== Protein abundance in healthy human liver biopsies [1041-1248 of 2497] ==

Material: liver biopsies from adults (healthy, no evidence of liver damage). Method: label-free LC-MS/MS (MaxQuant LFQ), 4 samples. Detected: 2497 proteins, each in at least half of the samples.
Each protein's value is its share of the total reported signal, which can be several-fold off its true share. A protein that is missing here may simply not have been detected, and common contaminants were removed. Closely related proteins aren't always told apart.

Rank	Gene name	Share (%)
1041	SLC25A1	0.014
1042	DIABLO	0.014
1043	CDC37	0.014
1044	FAM114A1	0.014
1045	IFITM3	0.014
1046	XRCC5	0.014
1047	MIA3	0.014
1048	GFPT1	0.014
1049	PPL	0.014
1050	ALDH16A1	0.014
1051	NUCKS1	0.014
1052	FDXR	0.014
1053	VPS35	0.014
1054	PPIF	0.014
1055	LRP1	0.014
1056	SNRPF	0.014
1057	TMEM109	0.014
1058	C9	0.014
1059	PFKFB1	0.014
1060	NDUFV1	0.014
1061	MPI	0.014
1062	TAT	0.014
1063	ANKFY1	0.014
1064	ACBD5	0.014
1065	RPS8	0.014
1066	ELOB	0.014
1067	EIF2S2	0.014
1068	OSBP	0.014
1069	ACSM3	0.014
1070	DDT3	0.014
1071	ANP32E	0.013
1072	RAB1A	0.013
1073	CAPN1	0.013
1074	PAPSS2	0.013
1075	S100A9	0.013
1076	DDX19B/DDX19A	0.013
1077	EIF4G1	0.013
1078	DPYD	0.013
1079	KHSRP	0.013
1080	CTSA	0.013
1081	PMPCA	0.013
1082	B3KW79	0.013
1083	GLOD4	0.013
1084	GMPR2	0.013
1085	PON2	0.013
1086	DNAJB11	0.013
1087	PRKAB2	0.013
1088	PPP1CA	0.013
1089	MAT2B	0.013
1090	STOML2	0.013
1091	DUSP3	0.013
1092	SRSF7	0.013
1093	FARP1	0.013
1094	PLS1	0.013
1095	NUTF2	0.013
1096	PSMC6	0.013
1097	DDX17	0.013
1098	CDK5RAP3	0.013
1099	CTNNB1	0.013
1100	ACY3	0.013
1101	FERMT3	0.013
1102	IST1	0.013
1103	AGT	0.013
1104	HNRNPAB	0.013
1105	PALM3	0.013
1106	LUM	0.013
1107	CISD1	0.013
1108	TIMM9	0.013
1109	ACACB	0.013
1110	CHDH	0.013
1111	IGHM	0.013
1112	A1CF	0.012
1113	ASPH	0.012
1114	MTX1	0.012
1115	TPD52L2	0.012
1116	TTPA	0.012
1117	ATOX1	0.012
1118	SAFB	0.012
1119	ARL3	0.012
1120	PARVA	0.012
1121	Q53G79	0.012
1122	TMED4	0.012
1123	FKBP2	0.012
1124	PMVK	0.012
1125	CDV3	0.012
1126	NMT1	0.012
1127	MECR	0.012
1128	ERLIN1	0.012
1129	RAB6A	0.012
1130	QARS1	0.012
1131	AP2A2	0.012
1132	LYPLA2	0.012
1133	VIL1	0.012
1134	TNKS1BP1	0.012
1135	DHRS3	0.012
1136	UGT2B15	0.012
1137	FBN1	0.012
1138	HNRNPA0	0.012
1139	MYO1B	0.012
1140	PRCP	0.012
1141	LSS	0.012
1142	CGN	0.012
1143	ERGIC1	0.012
1144	CHCHD4	0.012
1145	CISD2	0.012
1146	EIF3C/EIF3CL	0.012
1147	LGMN	0.012
1148	SEC31A	0.012
1149	RAP1B/RAP1BL	0.012
1150	TPD52	0.012
1151	FKBP11	0.012
1152	TFG	0.012
1153	SULT1E1	0.012
1154	FTH1	0.012
1155	S100A13	0.012
1156	CDH1	0.012
1157	CRAT	0.012
1158	ATP5MG	0.012
1159	SMAP	0.012
1160	HEXB	0.012
1161	ILF2	0.012
1162	MYO1C	0.012
1163	DCPS	0.011
1164	PSMF1	0.011
1165	DDX1	0.011
1166	SURF4	0.011
1167	MGMT	0.011
1168	CLPP	0.011
1169	EIF3H	0.011
1170	C1QB	0.011
1171	EPS8L2	0.011
1172	RMDN3	0.011
1173	PSMB6	0.011
1174	SPCS2	0.011
1175	HSPG2	0.011
1176	CRK	0.011
1177	IDH3B	0.011
1178	HP1BP3	0.011
1179	DNAJC3	0.011
1180	DAO	0.011
1181	GLUD2	0.011
1182	RUVBL1	0.011
1183	TWF1	0.011
1184	RTRAF	0.011
1185	SLC4A1	0.011
1186	OXSM	0.011
1187	CDH2	0.011
1188	EHD3	0.011
1189	COPB2	0.011
1190	SLC39A14	0.011
1191	BCL2L13	0.011
1192	CLUH	0.011
1193	I1SRC5	0.011
1194	WARS1	0.011
1195	SLC25A4	0.011
1196	CAB39	0.011
1197	COPS6	0.011
1198	APOC1	0.011
1199	OGDHL	0.011
1200	KYNU	0.011
1201	FCN2	0.011
1202	MAP4	0.011
1203	SRSF3	0.011
1204	XYLB	0.011
1205	COA6	0.011
1206	ACTR1A	0.011
1207	DHCR7	0.011
1208	TOMM70	0.011
1209	ELAVL1	0.011
1210	SHPK	0.011
1211	HTATIP2	0.011
1212	PCNP	0.011
1213	UBE2N/UBE2NL	0.011
1214	RAB10	0.011
1215	YARS1	0.011
1216	EIF5	0.011
1217	ILF3	0.011
1218	CTTN	0.011
1219	PSMD3	0.011
1220	NDUFA7	0.011
1221	RAB18	0.011
1222	NSDHL	0.011
1223	BPNT1	0.011
1224	SYNE2	0.011
1225	SRPRA	0.011
1226	TNXB	0.011
1227	RAC1	0.011
1228	THNSL1	0.011
1229	SNRPD1	0.011
1230	MT-CO2	0.011
1231	CBX3	0.011
1232	H2BC9/H2BC18/H2BC13/…	0.011
1233	NUDC	0.011
1234	GSPT1	0.011
1235	CLEC4G	0.01
1236	SPTBN2	0.01
1237	NLN	0.01
1238	NOMO3/NOMO2	0.01
1239	COQ5	0.01
1240	TIMM8A	0.01
1241	ENOPH1	0.01
1242	THOP1	0.01
1243	PPIL1	0.01
1244	GLUL	0.01
1245	SRPRB	0.01
1246	NT5DC1	0.01
1247	TJP2	0.01
1248	CPT1A	0.01